B1099D03.28 phosphoribosylformylglycinamidine synthase in Oryza sativa [Q5N8R3]

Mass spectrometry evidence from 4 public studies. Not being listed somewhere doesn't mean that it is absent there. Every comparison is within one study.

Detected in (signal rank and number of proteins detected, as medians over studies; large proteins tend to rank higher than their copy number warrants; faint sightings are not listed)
- cultured cells	rank 35 of 1900 (1 study)
- leaf	rank 1600 of 7800 (3 studies, 1100 to 1700)
- seed	rank 2100 of 6000 (1 study)